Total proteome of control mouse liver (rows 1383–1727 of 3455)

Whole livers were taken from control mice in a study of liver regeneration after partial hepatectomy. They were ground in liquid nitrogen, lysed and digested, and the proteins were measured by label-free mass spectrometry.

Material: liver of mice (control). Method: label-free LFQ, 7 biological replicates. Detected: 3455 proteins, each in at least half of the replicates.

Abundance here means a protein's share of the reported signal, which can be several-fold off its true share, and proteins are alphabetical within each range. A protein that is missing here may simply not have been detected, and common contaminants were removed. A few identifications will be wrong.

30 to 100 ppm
- Abcb7
- Acp6
- Acsf3
- Acsm3
- Actr1a
- Adrm1
- Adss2
- Afdn
- Agpat2
- Akr1e2
- Alcam
- Anxa11
- Ap2a1
- Apmap
- Apoh
- Arf4
- Arhgdib
- Arl8b
- Arpc1a
- Asgr2
- Aspscr1
- Atad1
- Atp1b3
- Atp6v1e1
- Bcl2l13
- Blvra
- Bola1
- Bpgm
- Btf3l4
- Bzw1
- Capn2
- Capns1
- Capza1
- Carhsp1
- Cars1
- Ccs
- Cdh2
- Cdk5rap3
- Cdo1
- Ceacam1
- Celf1
- Cfb
- Ckb
- Cops2
- Cops3
- Cotl1
- Cox7c
- Cpq
- Creg1
- Creld2
- Csrp1
- Ctsc
- Cyp4a14
- Czib
- Dap
- Dazap1
- Dcps
- Dctn1
- Dctn2
- Ddrgk1
- Ddx17
- Ddx19a
- Des
- Dmac2
- Dnajb1
- Dusp3
- Echdc1
- Ecpas
- Edf1
- Eefsec
- Eif3m
- Eif4e
- Eif4h
- Eif5b
- Elob
- Elovl2
- Emc8
- Epn1
- Eps8l2
- Etnppl
- Fabp4
- Fam25a
- Fkbp5
- Fkbp8
- Flot1
- G6pc1
- Gale
- Gfm1
- Gfus
- Gimap4
- Gjb2
- Glrx
- Gmppb
- Gnai2
- Gng12
- Golim4
- Gorasp2
- Gsn
- Gstm7
- Gusb
- Hacd2
- Hdhd2
- Helz2
- Hmbs
- Hmgn5
- Hnrnpa0
- Hprt1
- Hsd3b7
- Htatip2
- Hykk
- Ighm
- Impa1
- Ipo5
- Ipo7
- Itih3
- Kgd4
- Khdrbs1
- Knl1
- L2hgdh
- Larp1
- Lin7c
- Lrg1
- Macrod1
- Mat2b
- Mcee
- Mcts1
- Memo1
- Metap2
- Micos13
- Mindy1
- Mocos
- Mocs1
- Mtco1
- Mthfsl
- Mtnd4
- Mtnd5
- Mvk
- Myg1
- Naa50
- Nans
- Nap1l1
- Ncln
- Ndufb3
- Ndufb7
- Ndufs4
- Nedd8
- Nnmt
- Npepps
- Nutf2
- Ociad1
- Orm2
- Osbpl1a
- Ostf1
- Pdap1
- Pdhx
- Pex14
- Pfkfb1
- Pgm3
- Phpt1
- Plaa
- Plbd1
- Pmpcb
- Poldip2
- Ppbp
- Prpf8
- Prps1l1
- Prpsap1
- Psmd8
- Ptges2
- Ptpn6
- Purb
- Ranbp2
- Rbp1
- Rmdn1
- Rnase4
- Rnaset2b/Rnaset2a
- Rnf114
- Ruvbl1
- S100a1
- Samm50
- Scpep1
- Sec11a
- Sec16a
- Sec23ip
- Sec62
- Selenoo
- Sephs1
- Septin11
- Sf1
- Sf3b2
- Sgpl1
- Sgta
- Sh3bgrl
- Slc10a1
- Slc26a1
- Slc35a3
- Snap23
- Snrnp200
- Snrnp70
- Snx5
- Sorbs2
- Spcs1
- Sri
- Srp19
- Srr
- Srsf2
- Ssr3
- Stat1
- Stt3b
- Sugt1
- Synj2bp
- Tagln
- Tapbp
- Tbcel
- Tfam
- Tfg
- Thbs1
- Thrap3
- Tjp1
- Tm9sf3
- Tmed2
- Tmed7
- Tmem256
- Tmpo
- Tpd52l2
- Tra2b
- Trim28
- Tsfm
- Txn2
- Txndc17
- Ubap2l
- Ubr4
- Ubxn1
- Ufd1
- Ugt2b35
- Umps
- Uqcr10
- Usp14
- Usp9x
- Wars1
- Zmpste24

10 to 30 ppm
- 1600014C10Rik
- Aarsd1
- Abcc6
- Abcf1
- Acmsd
- Acnat2
- Acot1
- Ahcyl1/Ahcyl2
- Ap1g1
- Arpc5l
- Atg3
- Atp13a1
- Atp6v0d1
- C8g
- Cd82
- Ces1e
- Cfi
- Chmp4b
- Clic1
- Cmah
- Coa7
- Coq3
- Coro1a
- Crem
- Csnk2b
- Cxadr
- Cyp3a41a
- Denr
- Dera
- Diaph1
- Dnajb12
- Dpp7
- Dync1i2
- Eif4a3
- Eif4g2
- Ergic1
- Erlin2
- Etnk2
- Ewsr1
- Faf2
- Fahd1
- Fgl1
- Fkbp11
- Gaa
- Golga4
- Gpam
- Gpd1l
- Gps1
- Gstm6
- H1-3
- Hm13
- Hnrnpul2
- Hpgd
- Ido2
- Ktn1
- Lyplal1
- Macroh2a1
- Map2k1
- Mroh1
- Mybpc1
- Myl1
- Myo1c
- Naga
- Nat8f1
- Ndufa3
- Nedd4
- Nop58
- Nsf
- Nudt19
- Pacsin2
- Pafah2
- Pex19
- Pf4
- Pgrmc2
- Pigr
- Pla2g12b
- Pon2
- Ppm1a
- Prxl2a
- Psmb8
- Ptbp3
- Rbbp4
- Rbm14
- Rbp4
- Rer1
- Rigi
- Rsu1
- Sarnp
- Serping1
- Skp1
- Slc39a14
- Slc39a7
- Snrpa
- Snrpd3
- Snu13
- Srsf6
- Ssbp1
- Timm50
- Tm9sf2
- Tor1aip2
- Trim25
- Ube2m
- Vamp8
- Xpo1